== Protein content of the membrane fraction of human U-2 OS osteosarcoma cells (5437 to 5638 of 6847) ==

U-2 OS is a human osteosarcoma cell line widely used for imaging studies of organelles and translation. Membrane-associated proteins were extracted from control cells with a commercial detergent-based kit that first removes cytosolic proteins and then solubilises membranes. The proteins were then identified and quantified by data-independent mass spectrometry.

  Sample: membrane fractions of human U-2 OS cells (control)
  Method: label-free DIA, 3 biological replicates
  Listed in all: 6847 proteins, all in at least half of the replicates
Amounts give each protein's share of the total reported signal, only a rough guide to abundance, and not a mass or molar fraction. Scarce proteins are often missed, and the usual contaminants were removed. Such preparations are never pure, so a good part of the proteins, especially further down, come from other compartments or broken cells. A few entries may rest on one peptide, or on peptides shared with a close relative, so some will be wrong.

5437. C2orf69, Mitochondrial protein C2orf69 | 6 ppm
5438. USP15, Ubiquitin carboxyl-terminal hydrolase 15 | 6 ppm
5439. MIEF2, Mitochondrial dynamics protein MID49 | 6 ppm, found in 2 of 3
5440. ESPL1, Separin | 6 ppm, found in 2 of 3
5441. UROD, Uroporphyrinogen decarboxylase | 6 ppm
5442. EMB, Embigin | 6 ppm
5443. CEP85L, Centrosomal protein of 85 kDa-like | 6 ppm
5444. TRIM4, E3 ubiquitin-protein ligase TRIM4 | 6 ppm
5445. PSMB8, Proteasome subunit beta type-8 | 6 ppm
5446. TUBB2B, Tubulin beta-2B chain | 6 ppm
5447. PIGM, GPI alpha-1,4-mannosyltransferase I, catalytic subunit | 6 ppm
5448. SPEG, Striated muscle preferentially expressed protein kinase | 6 ppm
5449. TMEM181, Transmembrane protein 181 | 6 ppm
5450. SSBP4, Single-stranded DNA-binding protein 4 | 6 ppm
5451. HAUS8, HAUS augmin-like complex subunit 8 | 6 ppm
5452. TRAPPC5, Trafficking protein particle complex subunit 5 | 5.9 ppm
5453. TUFT1, Tuftelin | 5.9 ppm
5454. SMAD3, Mothers against decapentaplegic homolog 3 | 5.9 ppm
5455. NFKB2, Nuclear factor NF-kappa-B p100 subunit | 5.9 ppm
5456. SCO2, Protein SCO2 homolog, mitochondrial | 5.9 ppm
5457. TONSL, Tonsoku-like protein | 5.9 ppm, found in 2 of 3
5458. FSTL3, Follistatin-related protein 3 | 5.9 ppm
5459. GPR176, G-protein coupled receptor 176 | 5.9 ppm
5460. COL22A1, Collagen alpha-1(XXII) chain | 5.9 ppm, found in 2 of 3
5461. ZNF687, Zinc finger protein 687 | 5.9 ppm
5462. MMGT1, ER membrane protein complex subunit 5 | 5.9 ppm
5463. SYP, Synaptophysin | 5.8 ppm
5464. OR52E4, Olfactory receptor 52E4 | 5.8 ppm
5465. SDHAF4, Succinate dehydrogenase assembly factor 4, mitochondrial | 5.8 ppm
5466. METTL13, eEF1A lysine and N-terminal methyltransferase | 5.8 ppm
5467. TMEM39B, Transmembrane protein 39B | 5.8 ppm
5468. SLC22A17, Solute carrier family 22 member 17 | 5.8 ppm
5469. CNNM2, Metal transporter CNNM2 | 5.8 ppm
5470. CYLC2, Cylicin-2 | 5.8 ppm, found in 2 of 3
5471. RBPMS2, RNA-binding protein with multiple splicing 2 | 5.8 ppm
5472. XYLT2, Xylosyltransferase 2 | 5.8 ppm
5473. DPH2, 2-(3-amino-3-carboxypropyl)histidine synthase subunit 2 | 5.8 ppm, found in 2 of 3
5474. SLC66A3, Solute carrier family 66 member 3 | 5.8 ppm
5475. ENPP5, Ectonucleotide pyrophosphatase/phosphodiesterase family member 5 | 5.8 ppm, found in 2 of 3
5476. CUL9, Cullin-9 | 5.8 ppm
5477. ARID2, AT-rich interactive domain-containing protein 2 | 5.8 ppm
5478. PCDHGA7, Protocadherin gamma-A7 | 5.7 ppm
5479. GLMP, Glycosylated lysosomal membrane protein | 5.7 ppm
5480. TVP23C, Golgi apparatus membrane protein TVP23 homolog C | 5.7 ppm
5481. FNBP1L, Formin-binding protein 1-like | 5.7 ppm
5482. NEMF, Ribosome quality control complex subunit NEMF | 5.7 ppm
5483. CRIM1, Cysteine-rich motor neuron 1 protein | 5.7 ppm
5484. DIPK1A, Divergent protein kinase domain 1A | 5.7 ppm
5485. MYLK, Myosin light chain kinase, smooth muscle | 5.7 ppm
5486. GTF2B, Transcription initiation factor IIB | 5.7 ppm
5487. LEPROT, Leptin receptor gene-related protein | 5.7 ppm
5488. SDC2, Syndecan-2 | 5.7 ppm
5489. UBE2L6, Ubiquitin/ISG15-conjugating enzyme E2 L6 | 5.7 ppm, found in 2 of 3
5490. DROSHA, Ribonuclease 3 | 5.7 ppm
5491. NKX2-4, Homeobox protein Nkx-2.4 | 5.7 ppm, found in 2 of 3
5492. TRAF7, E3 ubiquitin-protein ligase TRAF7 | 5.7 ppm
5493. FBXO28, F-box only protein 28 | 5.6 ppm, found in 2 of 3
5494. LINC00587, Putative uncharacterized protein encoded by LINC00587 | 5.6 ppm, found in 2 of 3
5495. ADCK5, Uncharacterized aarF domain-containing protein kinase 5 | 5.6 ppm
5496. PITHD1, PITH domain-containing protein 1 | 5.6 ppm
5497. CRK, Adapter molecule crk | 5.6 ppm
5498. PPM1A, Protein phosphatase 1A | 5.6 ppm
5499. GBA2, Non-lysosomal glucosylceramidase | 5.6 ppm
5500. PKP3, Plakophilin-3 | 5.6 ppm, found in 2 of 3
5501. SPIN4, Spindlin-4 | 5.6 ppm
5502. WASL, Actin nucleation-promoting factor WASL | 5.6 ppm
5503. SGCE, Epsilon-sarcoglycan | 5.6 ppm
5504. PSPH, Phosphoserine phosphatase | 5.6 ppm
5505. RFNG, Beta-1,3-N-acetylglucosaminyltransferase radical fringe | 5.6 ppm
5506. NSL1, Kinetochore-associated protein NSL1 homolog | 5.6 ppm
5507. NRP1, Neuropilin-1 | 5.6 ppm
5508. MIEN1, Migration and invasion enhancer 1 | 5.6 ppm
5509. DNAAF10, Dynein axonemal assembly factor 10 | 5.6 ppm
5510. UPF3B, Regulator of nonsense transcripts 3B | 5.6 ppm
5511. PCDHB11, Protocadherin beta-11 | 5.6 ppm
5512. TMEM231, Transmembrane protein 231 | 5.6 ppm
5513. DNAJC17, DnaJ homolog subfamily C member 17 | 5.6 ppm, found in 2 of 3
5514. LTBP2, Latent-transforming growth factor beta-binding protein 2 | 5.6 ppm
5515. OR2T34, Olfactory receptor 2T34 | 5.5 ppm, found in 2 of 3
5516. ELP4, Elongator complex protein 4 | 5.5 ppm
5517. CCDC28A, Coiled-coil domain-containing protein 28A | 5.5 ppm
5518. ZC3H7A, Zinc finger CCCH domain-containing protein 7A | 5.5 ppm
5519. RIC1, Guanine nucleotide exchange factor subunit RIC1 | 5.5 ppm
5520. CHMP2A, Charged multivesicular body protein 2a | 5.5 ppm
5521. ORMDL2, ORM1-like protein 2 | 5.5 ppm, found in 2 of 3
5522. LOC440570, LOC440570 | 5.5 ppm, found in 2 of 3
5523. RNF38, E3 ubiquitin-protein ligase RNF38 | 5.5 ppm
5524. ATG5, Autophagy protein 5 | 5.5 ppm
5525. GALNT6, Polypeptide N-acetylgalactosaminyltransferase 6 | 5.5 ppm
5526. FRS2, Fibroblast growth factor receptor substrate 2 | 5.5 ppm, found in 2 of 3
5527. PHLDA1, Pleckstrin homology-like domain family A member 1 | 5.5 ppm, found in 2 of 3
5528. FXYD5, FXYD domain-containing ion transport regulator 5 | 5.5 ppm
5529. NOTCH1, Neurogenic locus notch homolog protein 1 | 5.5 ppm
5530. APH1B, Gamma-secretase subunit APH-1B | 5.5 ppm
5531. TRAPPC11, Trafficking protein particle complex subunit 11 | 5.5 ppm
5532. ARHGAP21, Rho GTPase-activating protein 21 | 5.5 ppm
5533. TAF2, Transcription initiation factor TFIID subunit 2 | 5.5 ppm
5534. TGFBR2, TGF-beta receptor type-2 | 5.5 ppm, found in 2 of 3
5535. FIRRM, FIGNL1-interacting regulator of recombination and mitosis | 5.5 ppm, found in 2 of 3
5536. FHIP1B, FHF complex subunit HOOK-interacting protein 1B | 5.5 ppm
5537. ATP13A2, Polyamine-transporting ATPase 13A2 | 5.4 ppm
5538. TTC39B, Tetratricopeptide repeat protein 39B | 5.4 ppm, found in 2 of 3
5539. SCAF4, SR-related and CTD-associated factor 4 | 5.4 ppm
5540. GLB1L, Beta-galactosidase-1-like protein | 5.4 ppm, found in 2 of 3
5541. RELL1, RELT-like protein 1 | 5.4 ppm
5542. PEX5, Peroxisomal targeting signal 1 receptor | 5.4 ppm
5543. JAK1, Tyrosine-protein kinase JAK1 | 5.4 ppm
5544. RTL8B, Retrotransposon Gag-like protein 8B | 5.4 ppm
5545. TGFB3, Transforming growth factor beta-3 proprotein | 5.4 ppm, found in 2 of 3
5546. PCDHB8, Protocadherin beta-8 | 5.4 ppm
5547. ERVK-21, Endogenous retrovirus group K member 21 Env polyprotein | 5.4 ppm
5548. TGIF2LX, Homeobox protein TGIF2LX | 5.4 ppm
5549. IL27RA, Interleukin-27 receptor subunit alpha | 5.4 ppm, found in 2 of 3
5550. RHOBTB2, Rho-related BTB domain-containing protein 2 | 5.4 ppm
5551. KDM4A, Lysine-specific demethylase 4A | 5.4 ppm
5552. TGFB1I1, Transforming growth factor beta-1-induced transcript 1 protein | 5.4 ppm
5553. PRKCQ, Protein kinase C theta type | 5.4 ppm
5554. MIDEAS, Mitotic deacetylase-associated SANT domain protein | 5.4 ppm
5555. HUS1B, Checkpoint protein HUS1B | 5.4 ppm, found in 2 of 3
5556. SELENOS, Selenoprotein S | 5.4 ppm
5557. ADGRA2, Adhesion G protein-coupled receptor A2 | 5.3 ppm, found in 2 of 3
5558. MTIF3, Translation initiation factor IF-3, mitochondrial | 5.3 ppm
5559. CLRN1, Clarin-1 | 5.3 ppm
5560. MFSD3, Major facilitator superfamily domain-containing protein 3 | 5.3 ppm
5561. PIGH, Phosphatidylinositol N-acetylglucosaminyltransferase subunit H | 5.3 ppm
5562. DDX12P, Putative ATP-dependent DNA helicase DDX12 | 5.3 ppm, found in 2 of 3
5563. NACC2, Nucleus accumbens-associated protein 2 | 5.3 ppm
5564. TBC1D3K/TBC1D3B/TBC1D3F/…, TBC1 domain family member 3K | 5.3 ppm, found in 2 of 3
5565. RTN2, Reticulon-2 | 5.3 ppm, found in 2 of 3
5566. TMEM41B, Transmembrane protein 41B | 5.3 ppm
5567. COG7, Conserved oligomeric Golgi complex subunit 7 | 5.3 ppm
5568. PPARD, Peroxisome proliferator-activated receptor delta | 5.3 ppm, found in 2 of 3
5569. PPP1R37, Protein phosphatase 1 regulatory subunit 37 | 5.3 ppm
5570. RHOF, Rho-related GTP-binding protein RhoF | 5.3 ppm
5571. SYS1, Protein SYS1 homolog | 5.3 ppm
5572. GNL1, Guanine nucleotide-binding protein-like 1 | 5.3 ppm
5573. ARSB, Arylsulfatase B | 5.3 ppm
5574. SLITRK4, SLIT and NTRK-like protein 4 | 5.3 ppm, found in 2 of 3
5575. METTL9, Protein-L-histidine N-pros-methyltransferase | 5.3 ppm, found in 2 of 3
5576. SMIM26, Small integral membrane protein 26 | 5.3 ppm
5577. ADGRB2, Adhesion G protein-coupled receptor B2 | 5.3 ppm
5578. RDH10, Retinol dehydrogenase 10 | 5.3 ppm
5579. FAM169A, Soluble lamin-associated protein of 75 kDa | 5.3 ppm
5580. AP3B1, AP-3 complex subunit beta-1 | 5.3 ppm
5581. PLIN5, Perilipin-5 | 5.2 ppm, found in 2 of 3
5582. DTD1, D-aminoacyl-tRNA deacylase 1 | 5.2 ppm
5583. FOXK2, Forkhead box protein K2 | 5.2 ppm
5584. EIF2AK3, Eukaryotic translation initiation factor 2-alpha kinase 3 | 5.2 ppm
5585. SMCR8, Guanine nucleotide exchange protein SMCR8 | 5.2 ppm, found in 2 of 3
5586. LDLRAP1, Low density lipoprotein receptor adapter protein 1 | 5.2 ppm
5587. GET1, Guided entry of tail-anchored proteins factor 1 | 5.2 ppm, found in 2 of 3
5588. LINGO4, Leucine-rich repeat and immunoglobulin-like domain-containing nogo receptor-interacting protein 4 | 5.2 ppm, found in 2 of 3
5589. EMC9, ER membrane protein complex subunit 9 | 5.2 ppm
5590. LRRC43, Leucine-rich repeat-containing protein 43 | 5.2 ppm, found in 2 of 3
5591. NSUN5P2, Putative methyltransferase NSUN5C | 5.2 ppm, found in 2 of 3
5592. HHAT, Protein-cysteine N-palmitoyltransferase HHAT | 5.2 ppm
5593. ARF1, ADP-ribosylation factor 1 | 5.2 ppm
5594. ZNF532, Zinc finger protein 532 | 5.2 ppm
5595. ROR2, Tyrosine-protein kinase transmembrane receptor ROR2 | 5.2 ppm
5596. NFASC, Neurofascin | 5.2 ppm
5597. SPTLC3, Serine palmitoyltransferase 3 | 5.2 ppm
5598. ZNF618, Zinc finger protein 618 | 5.2 ppm
5599. PCDHA3, Protocadherin alpha-3 | 5.2 ppm
5600. ZDHHC20, Palmitoyltransferase ZDHHC20 | 5.2 ppm
5601. PEX6, Peroxisomal ATPase PEX6 | 5.2 ppm
5602. DGCR2, Integral membrane protein DGCR2/IDD | 5.2 ppm
5603. KLHL7, Kelch-like protein 7 | 5.2 ppm, found in 2 of 3
5604. TTI2, TELO2-interacting protein 2 | 5.2 ppm
5605. PTPN14, Tyrosine-protein phosphatase non-receptor type 14 | 5.1 ppm, found in 2 of 3
5606. ZBTB9, Zinc finger and BTB domain-containing protein 9 | 5.1 ppm, found in 2 of 3
5607. JTB, Protein JTB | 5.1 ppm
5608. RICTOR, Rapamycin-insensitive companion of mTOR | 5.1 ppm
5609. ZNRF2, E3 ubiquitin-protein ligase ZNRF2 | 5.1 ppm
5610. TMEM120B, Transmembrane protein 120B | 5.1 ppm
5611. NFXL1, NF-X1-type zinc finger protein NFXL1 | 5.1 ppm
5612. ITPRIPL2, Inositol 1,4,5-trisphosphate receptor-interacting protein-like 2 | 5.1 ppm
5613. RMND5A, E3 ubiquitin-protein transferase RMND5A | 5.1 ppm
5614. MSH4, MutS protein homolog 4 | 5.1 ppm, found in 2 of 3
5615. SNCG, Gamma-synuclein | 5.1 ppm
5616. ZNF346, Zinc finger protein 346 | 5.1 ppm
5617. S1PR3, Sphingosine 1-phosphate receptor 3 | 5.1 ppm, found in 2 of 3
5618. POLE, DNA polymerase epsilon catalytic subunit A | 5.1 ppm
5619. ARHGEF26, Rho guanine nucleotide exchange factor 26 | 5.1 ppm
5620. LRRC32, Transforming growth factor beta activator LRRC32 | 5.1 ppm
5621. SSH2, Protein phosphatase Slingshot homolog 2 | 5.1 ppm, found in 2 of 3
5622. ATF6B, Cyclic AMP-dependent transcription factor ATF-6 beta | 5.1 ppm
5623. AP1S2, AP-1 complex subunit sigma-2 | 5.1 ppm
5624. BCAR1, Breast cancer anti-estrogen resistance protein 1 | 5.1 ppm
5625. CPEB3, Cytoplasmic polyadenylation element-binding protein 3 | 5.1 ppm, found in 2 of 3
5626. BUD13, BUD13 homolog | 5.1 ppm
5627. TRIP4, Activating signal cointegrator 1 | 5.1 ppm
5628. CBLL1, E3 ubiquitin-protein ligase Hakai | 5.1 ppm
5629. PHKG1, Phosphorylase b kinase gamma catalytic chain, skeletal muscle/heart isoform | 5.1 ppm, found in 2 of 3
5630. AAMP, Angio-associated migratory cell protein | 5.1 ppm
5631. KRAS, GTPase KRas | 5 ppm
5632. CCDC59, Thyroid transcription factor 1-associated protein 26 | 5 ppm
5633. GCLM, Glutamate--cysteine ligase regulatory subunit | 5 ppm
5634. WDR41, WD repeat-containing protein 41 | 5 ppm
5635. UTP23, rRNA-processing protein UTP23 homolog | 5 ppm
5636. RNF168, E3 ubiquitin-protein ligase RNF168 | 5 ppm
5637. GGTLC3, Glutathione hydrolase light chain 3 | 5 ppm, found in 2 of 3
5638. GALNT15, Polypeptide N-acetylgalactosaminyltransferase 15 | 5 ppm, found in 2 of 3